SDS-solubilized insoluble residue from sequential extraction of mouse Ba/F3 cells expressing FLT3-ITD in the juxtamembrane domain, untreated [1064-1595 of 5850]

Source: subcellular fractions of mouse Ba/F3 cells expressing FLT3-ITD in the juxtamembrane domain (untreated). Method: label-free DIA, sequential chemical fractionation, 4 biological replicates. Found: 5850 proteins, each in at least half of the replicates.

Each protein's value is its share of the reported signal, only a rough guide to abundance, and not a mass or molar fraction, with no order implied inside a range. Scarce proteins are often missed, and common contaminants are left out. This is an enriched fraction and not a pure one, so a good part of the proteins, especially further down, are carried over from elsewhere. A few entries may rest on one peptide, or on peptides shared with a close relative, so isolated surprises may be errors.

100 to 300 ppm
gene	known location
Abcb7	mitochondrion
Abce1	cytoplasm and mitochondrion
Acsl5	mitochondrion and endoplasmic reticulum
Adam10	cell membrane and Golgi
Adnp	nucleus and chromosome
Adssl1	
Afg3l1	mitochondrion
Ahcy	cytoplasm and melanosome
Ak4	mitochondrion
Arf6	cytoplasm and cytosol
Arglu1	nucleus and chromosome
Arhgdia	cytoplasm
Arid1a	nucleus
Armc10	endoplasmic reticulum and mitochondrion
Arpc2	cytoplasm and cytoskeleton
Arpc3	cytoplasm and cytoskeleton
Atp1a1	cell membrane and basolateral cell membrane
Atxn2l	membrane and cytoplasm
B4galnt1	Golgi
Bet1	endoplasmic reticulum and Golgi
Brd7	nucleus and chromosome
Capg	nucleus and cytoplasm
Cbll1	nucleus and nucleoplasm
Cct7	cytoplasm
Cd47	cell membrane
Cdc40	nucleus
Cdc73	nucleus
Cdca2	nucleus
Cdca5	nucleus and chromosome
Cdk11b	
Cdk9	nucleus and cytoplasm
Cenpf	
Cep55	cytoplasm and cytoskeleton
Cetn3	cytoplasm and cytoskeleton
Clpb	mitochondrion
Coa3	mitochondrion
Colgalt1	endoplasmic reticulum
Comtd1	membrane
Cox15	mitochondrion
Cpsf7	nucleus and cytoplasm
Cstf3	nucleus
Cybc1	endoplasmic reticulum
Ddx23	
Ddx46	nucleus and cajal body
Dhodh	mitochondrion
Dido1	cytoplasm and nucleus
Dmap1	nucleus and cytoplasm
Dnajb6	cytoplasm and perinuclear region
Dnajc15	mitochondrion
Dnmt3a	nucleus and chromosome
Dock8	cytoplasm and cell membrane
Dynll1	cytoplasm and cytoskeleton
Ebp	endoplasmic reticulum and nucleus
Eed	nucleus and chromosome
Ehd4	early endosome membrane and recycling endosome membrane
Ehmt2	nucleus and chromosome
Eif2s2	cytoplasm and cytosol
Eif3b	cytoplasm and stress granule
Eif3d	cytoplasm
Eif3e	cytoplasm and nucleus
Eif4g1	cytoplasm and nucleus
Emc6	endoplasmic reticulum
Emc8	endoplasmic reticulum
Esyt2	cell membrane and endoplasmic reticulum
Exosc1	nucleus and nucleolus
Exosc4	cytoplasm and nucleus
Fat1	
Fkbp1a	cytoplasm and cytosol
Flna	cytoplasm and cell cortex
Fundc2	mitochondrion and nucleus
G3bp1	cytoplasm and cytosol
Gmps	cytoplasm and cytosol
Golm1	Golgi
Gtpbp1	cytoplasm
Hdac2	nucleus and cytoplasm
Hibadh	mitochondrion
Hint1	cytoplasm and nucleus
Hnrnpll	
Ikzf1	nucleus and cytoplasm
IntS13	nucleus and cytoplasm
Ints3	nucleus and cytoplasm
Ints8	nucleus and chromosome
Itprip	cell membrane and nucleus
Krtcap2	endoplasmic reticulum
Ktn1	endoplasmic reticulum
Larp1	cytoplasm and cytoplasmic granule
Larp7	nucleus and nucleoplasm
Lig1	nucleus
Lnpk	endoplasmic reticulum
Luc7l2	nucleus and nucleoplasm
Magt1	cell membrane and endoplasmic reticulum
Man1a2	Golgi
Man2a1	Golgi
Man2a2	Golgi
Me2	mitochondrion
Meaf6	nucleus and nucleolus
Mia3	endoplasmic reticulum
Micos13	mitochondrion
Morc3	nucleus and nucleoplasm
Mrpl14	mitochondrion
Mrpl46	mitochondrion
Mthfd2	mitochondrion
Napa	cell membrane
Ncln	endoplasmic reticulum
Ndufa10	mitochondrion
Ndufb4	mitochondrion
Ndufb6	mitochondrion
Ndufb8	mitochondrion
Ndufc2	mitochondrion
Ndufs2	mitochondrion
Ndufs6	mitochondrion
Nedd8	nucleus
Nfil3	nucleus
Nfyc	nucleus
Nipbl	nucleus and chromosome
Nsmce2	nucleus and chromosome
Nsmce4a	
Nupl2	
Ociad1	endosome
Orc4	nucleus
Ostf1	cytoplasm
Padi4	cytoplasm and nucleus
Pak1ip1	nucleus and nucleolus
Pam16	mitochondrion
Parn	nucleus and cytoplasm
Pbrm1	nucleus
Pcm1	cytoplasm and cytoskeleton
Pdha1	mitochondrion
Pdia4	endoplasmic reticulum and melanosome
Pdk1	mitochondrion
Pdk3	mitochondrion
Pebp1	cytoplasm
Pex14	peroxisome
Phc2	nucleus
Phf14	nucleus and chromosome
Pigk	endoplasmic reticulum
Pitrm1	mitochondrion
Polr2i	nucleus and nucleolus
Pqbp1	nucleus and cytoplasmic granule
Praf2	endosome membrane
Psap	secreted and lysosome
Psmc3	cytoplasm and nucleus
Psmc5	cytoplasm and nucleus
Psmd11	
Pspc1	nucleus and nucleolus
Ptprc	cell membrane and membrane raft
Rab14	recycling endosome and early endosome membrane
Rab15	cell membrane
Rabl3	
Rad50	nucleus and chromosome
Ran	nucleus and cytoplasm
Ranbp1	
Rap1a	cell membrane and cell junction
Rap1b	cell membrane and cytoplasm
Rasl10b	cell membrane
Rbmx2	nucleus
Rdh11	endoplasmic reticulum
Rer1	Golgi
Riox1	nucleus and nucleolus
Rmdn3	mitochondrion and cytoplasm
Rpa1	nucleus and pml body
Rprd2	
Rrp36	nucleus and nucleolus
Rsu1	
Rtn3	endoplasmic reticulum and Golgi
RTRAF	nucleus and cytoplasm
Runx1	nucleus
Runx3	nucleus and cytoplasm
Sccpdh	
Sdad1	nucleus and nucleolus
Sdha	mitochondrion
Sec11c	endoplasmic reticulum
Sec61b	endoplasmic reticulum
Sec62	endoplasmic reticulum
Senp7	cytoplasm
Sep-09	
Sfxn3	mitochondrion
Slc25a12	mitochondrion
Slc2a1	cell membrane and photoreceptor inner segment
Smc6	nucleus and chromosome
Sp110	nucleus
Spi1	nucleus
Sptlc2	endoplasmic reticulum
Srbd1	
Stag1	nucleus and chromosome
Strn3	cytoplasm and membrane
Supt6h	nucleus
Suv39h1	nucleus and nucleoplasm
Suz12	nucleus and chromosome
Taf4	
Tex10	nucleus and nucleolus
Thoc2	nucleus and cytoplasm
Thoc5	nucleus and cytoplasm
Timm22	mitochondrion
Tmem126a	mitochondrion
Tmod3	cytoplasm and cytoskeleton
Tmx3	endoplasmic reticulum
Tp53bp1	nucleus and chromosome
Ube2m	
Ubxn4	endoplasmic reticulum and nucleus
Uchl5	cytoplasm and nucleus
Upf1	cytoplasm and p-body
Uqcrfs1	mitochondrion
Usp14	cytoplasm and cell membrane
Usp7	nucleus and cytoplasm
Vamp5	cell membrane and endomembrane system
Vars	
Vat1	cytoplasm and mitochondrion
Virma	nucleus and nucleoplasm
Vps13c	mitochondrion and lipid droplet
Vrk2	cytoplasm and endoplasmic reticulum
Wapl	nucleus and chromosome
Wdr61	
Xpo1	cytoplasm and nucleus
Ywhah	cytoplasm
Zc3h14	nucleus
Zc3h18	nucleus
Zcchc10	
Znf593	nucleus and nucleolus
Znf609	nucleus

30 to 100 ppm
symbol	known location
2310022A10Rik	
Abcd3	peroxisome
Acaa2	mitochondrion
Acad9	mitochondrion
Acadm	mitochondrion
Acads	mitochondrion
Acsl3	mitochondrion and peroxisome
Aimp1	nucleus and cytoplasm
Ak3	mitochondrion
Alas1	mitochondrion
Arfgap2	cytoplasm and Golgi
Arfgap3	cytoplasm and Golgi
Arhgdib	cytoplasm and cytosol
Arhgef2	cytoplasm and cytoskeleton
Arid2	nucleus
Arl6ip6	nucleus
Arpc1b	cytoplasm and cytoskeleton
Arpc5l	cytoplasm and cytoskeleton
Ash2l	nucleus
Atad2b	
Atic	cytoplasm and cytosol
Atrx	nucleus and chromosome
Aup1	endoplasmic reticulum and lipid droplet
Babam1	cytoplasm and nucleus
Bcap29	endoplasmic reticulum
Bhlhe40	cytoplasm and nucleus
Brd8	nucleus
Btf3	cytoplasm and nucleus
Bud13	nucleus
Cachd1	membrane
Cand1	cytoplasm and nucleus
Capza2	
Card19	endoplasmic reticulum and mitochondrion
Cbfa2t3	nucleus and nucleolus
Cbx2	nucleus and chromosome
Cbx8	nucleus and chromosome
Cd3eap	
Cdc42	cell membrane and midbody
Cdkal1	endoplasmic reticulum
Cebpd	nucleus
Cenpc	nucleus and chromosome
Cenpq	nucleus and chromosome
Cgas	nucleus and chromosome
Cggbp1	nucleus
Chp1	nucleus and cytoplasm
Cisd3	mitochondrion
Clk3	nucleus and cytoplasm
Clptm1	membrane
Clpx	mitochondrion
Cnot1	cytoplasm and p-body
Coil	nucleus and cajal body
Copb2	cytoplasm and cytosol
Cox7c	mitochondrion
Cpne2	cytoplasm and nucleus
Cpt1a	mitochondrion
Cse1l	cytoplasm and nucleus
Csgalnact2	Golgi
Csnk2a1	nucleus
Csnk2b	nucleus
Cstf1	nucleus
Ctnnbl1	nucleus
Ctr9	nucleus
Cux1	
Cwc25	nucleus
Cwc27	nucleus
Cyb5r3	endoplasmic reticulum and mitochondrion
Dap3	mitochondrion
Dbt	mitochondrion
Dctn2	cytoplasm and cytoskeleton
Ddx41	nucleus and cytoplasm
Dhcr7	endoplasmic reticulum
Dhfr	mitochondrion and cytoplasm
Dhrs7b	endoplasmic reticulum
Dhx16	
Dimt1	nucleus and nucleoplasm
Dnajb11	endoplasmic reticulum
Dnajb12	endoplasmic reticulum and nucleus
Dnajc10	endoplasmic reticulum
Dock10	nucleus and cytoplasm
Dock2	endomembrane system and cytoplasm
Dpy30	nucleus and Golgi
Dync1li1	cytoplasm and chromosome
Ech1	mitochondrion and peroxisome
Ehd1	recycling endosome membrane and early endosome membrane
Eif3i	cytoplasm
Eif3k	nucleus and cytoplasm
Eif4g2	
Eif4h	cytoplasm and perinuclear region
Ell	nucleus and cajal body
Elmo1	cytoplasm and cell membrane
Ep400	nucleus
Eprs	
Ergic1	endoplasmic reticulum and Golgi
Erlin1	endoplasmic reticulum
Etf1	cytoplasm
Exosc5	nucleus and nucleolus
Exosc7	nucleus and nucleolus
Fabp5	cytoplasm and nucleus
Faf2	cytoplasm and lipid droplet
Fam3c	secreted and cytoplasmic vesicle
Fam98b	nucleus and cytoplasm
Fasn	cytoplasm and melanosome
Fcer1g	cell membrane
Fh	mitochondrion and cytoplasm
Fkbp2	endoplasmic reticulum
Fkbp4	cytoplasm and cytosol
Flnb	cytoplasm and cell cortex
Fmnl1	cytoplasm and cell membrane
Gak	cytoplasm and perinuclear region
Galk1	
Galnt1	Golgi and secreted
Gfi1b	nucleus
Gk	mitochondrion and nucleus
Glrx3	cytoplasm and cytosol
Gnai3	cytoplasm and cell membrane
Gnl3l	nucleus and nucleolus
Golga2	Golgi and endoplasmic reticulum
Gpaa1	endoplasmic reticulum
Gpatch4	
Gtf3c1	nucleus
Gtf3c3	
Gtf3c4	nucleus
Gys1	
Hacd2	endoplasmic reticulum
Hacd3	endoplasmic reticulum
Hdgf	nucleus and cytoplasm
Hm13	endoplasmic reticulum and membrane
Hmg20a	nucleus
Hmgb3	nucleus and chromosome
Hmox2	microsome membrane and endoplasmic reticulum
Hnrnpa3	nucleus
Hspa1l	
Hspa4	cytoplasm
Idh3g	mitochondrion
Ing3	nucleus
Ino80e	
Ints10	nucleus
Ints12	nucleus
Ints4	nucleus and cytoplasm
Ints5	nucleus and cytoplasm
Ints7	nucleus and chromosome
Irf2bp2	cytoplasm and nucleus
Itpr3	endoplasmic reticulum and cytoplasmic vesicle
Iws1	nucleus
Jagn1	endoplasmic reticulum
Kat7	nucleus and chromosome
Kdm2a	nucleus and nucleoplasm
Kdm5b	nucleus
Kif11	cytoplasm and cytoskeleton
Kif20a	Golgi and cytoplasm
Kif23	nucleus and cytoplasm
Kif2c	cytoplasm and cytoskeleton
Kmt5c	nucleus and chromosome
Larp4	cytoplasm and stress granule
Leo1	nucleus
Lmf1	endoplasmic reticulum
Lonp1	mitochondrion
Lpcat4	endoplasmic reticulum
Lrpprc	mitochondrion and nucleus
LRWD1	nucleus and chromosome
Lsg1	cytoplasm and endoplasmic reticulum
Luc7l	
M6pr	lysosome
Macf1	
Mat2a	
Mavs	mitochondrion and peroxisome
Mdc1	nucleus and chromosome
Mga	nucleus
Mis18a	nucleus and chromosome
Morf4l2	nucleus
Mre11	nucleus and chromosome
Mrpl24	mitochondrion
Mrpl41	mitochondrion
Mrps27	cytoplasm and mitochondrion
Mrps34	mitochondrion
Mrrf	mitochondrion
Msh6	nucleus and chromosome
Mxi1	nucleus
Nars	
Nasp	cytoplasm and nucleus
Ncapd2	nucleus and cytoplasm
Ncapg	
Ncaph2	nucleus
Ndufa6	mitochondrion
Ndufa7	mitochondrion
Ndufb3	mitochondrion
Ndufs5	mitochondrion
Nfyb	nucleus
Nipsnap1	mitochondrion
Nkap	nucleus
Nol9	nucleus and nucleolus
Nr2c2	nucleus
Nrf1	nucleus
Nt5c3a	cytoplasm
Nudt5	nucleus
Nxt1	nucleus and cytoplasm
Opa1	mitochondrion
Orc3	nucleus and chromosome
Oxa1l	mitochondrion
Oxct1	mitochondrion
Pafah1b1	cytoplasm and cytoskeleton
Parvg	cell junction and focal adhesion
Paxbp1	nucleus
Pclaf	nucleus and cytoplasm
Pde3b	membrane
Pdhb	mitochondrion
Pdzd8	endoplasmic reticulum
Phf3	
Phrf1	
Pmpcb	mitochondrion
Pnpt1	cytoplasm and mitochondrion
Polr1a	nucleus and nucleolus
Polr1d	nucleus and nucleolus
Por	endoplasmic reticulum
Ppa1	cytoplasm
Ppid	cytoplasm and nucleus
Ppil3	
Ppil4	nucleus
Ppp1cb	cytoplasm and nucleus
Prc1	nucleus and cytoplasm
Prkar2b	cytoplasm and cell membrane
Prmt1	nucleus and nucleoplasm
Prrc2c	cytoplasm and stress granule
Psmc1	cytoplasm and nucleus
Psmc6	cytoplasm and nucleus
Psmd2	
Psmd4	
Psme1	
Ptpa	cytoplasm and nucleus
Ptpmt1	mitochondrion
Ptpn1	endoplasmic reticulum
Ptpn6	cytoplasm and nucleus
Qki	cytoplasm and nucleus
Rab2a	endoplasmic reticulum and melanosome
Rab44	cell membrane
Rab5b	cell membrane and early endosome membrane
Rad23b	nucleus and cytoplasm
Raver1	nucleus and cytoplasm
Rbbp6	nucleus and nucleolus
Rbm42	nucleus and cytoplasm
Rbm6	
Rcn2	endoplasmic reticulum
Rdx	cell membrane and cytoplasm
Rhbdd1	endoplasmic reticulum and mitochondrion
Rhot1	mitochondrion
Rnf126	cytoplasm and nucleus
Romo1	mitochondrion
Rpa2	nucleus and pml body
Rpp30	nucleus and nucleolus
Rpp38	nucleus and nucleolus
Rpp40	nucleus and nucleolus
Rps29	cytoplasm and cytosol
Rreb1	nucleus
Rsrc1	nucleus and cytoplasm
S100a9	secreted and cytoplasm
Sacm1l	endoplasmic reticulum and Golgi
Sap30	nucleus
Scfd2	
Sco2	mitochondrion
Sel1l	endoplasmic reticulum
Selenot	endoplasmic reticulum
Sep-07	
Sf3b5	nucleus
Sgpl1	endoplasmic reticulum
Slu7	nucleus and cytoplasm
Smarcd1	nucleus
Snap23	cell membrane and synapse
Snf8	cytoplasm and endosome membrane
Snx3	early endosome and cytoplasmic vesicle
Sqle	microsome membrane and endoplasmic reticulum
Srek1	nucleus
Srp54	nucleus and cytoplasm
Srpra	endoplasmic reticulum
St3gal2	Golgi and secreted
Stk26	cytoplasm and Golgi
Strbp	cytoplasm and cytoskeleton
Strn4	cytoplasm and membrane
Suclg2	mitochondrion
Suds3	nucleus
Supt16	
Svil	cell membrane and cytoplasm
Syf2	nucleus
Tap1	endoplasmic reticulum
Tap2	endoplasmic reticulum
Tbrg4	mitochondrion
Tcerg1	nucleus
Tcf20	nucleus
Tfam	mitochondrion and nucleus
Tgfb1	secreted and extracellular space
Timm10	mitochondrion
Timm9	mitochondrion
Tm9sf3	membrane
Tmed2	cytoplasmic vesicle membrane and cytoplasmic vesicle
Tmed7	
Tmem160	mitochondrion
Tmem214	endoplasmic reticulum
Tmem97	rough endoplasmic reticulum membrane and nucleus
Tpm1	cytoplasm and cytoskeleton
Trabd	
Traf3ip3	cell membrane and Golgi
Twistnb	
Txnl1	cytoplasm and nucleus
Ube2j2	endoplasmic reticulum
Uso1	cytoplasm and cytosol
Wdhd1	nucleus and nucleoplasm
Wdr74	nucleus and nucleolus
Wiz	nucleus
Ywhab	cytoplasm and melanosome
Yy1	nucleus and cytoplasm
Zdhhc13	Golgi and cytoplasmic vesicle membrane
Zfp292	nucleus
Zmym4	